## Protein LUC7 (LUC7), Saccharomyces cerevisiae

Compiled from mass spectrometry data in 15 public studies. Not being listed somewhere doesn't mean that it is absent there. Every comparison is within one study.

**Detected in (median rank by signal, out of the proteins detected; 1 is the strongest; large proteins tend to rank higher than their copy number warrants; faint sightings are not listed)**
cultured cells: no. 2100 of 4100 (11 studies, middle half 1400 to 2400)

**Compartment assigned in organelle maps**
nucleus: yeast cells

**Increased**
Saccharomyces cerevisiae cells; 37 °C for 60 min vs 25 °C, Hsf1-depleted Msn2/4-deleted cells: 2.4× (n=3)
Saccharomyces cerevisiae anchor-away strain cells; Hsf1 depletion with Msn2/Msn4 deletion vs control strain, at 37 °C for 30 min: 1.9× (n=3)

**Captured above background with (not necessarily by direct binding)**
anti-HA pull-downs from Saccharomyces cerevisiae cell lysates; HA-PUB1 WT pull-down vs background control pull-down: 3.8× (n=5)
anti-FLAG pull-downs from Saccharomyces cerevisiae cells; FLAG-tagged Jlp2 pull-down vs HA-tagged Jlp2 control: 5.5× (n=4)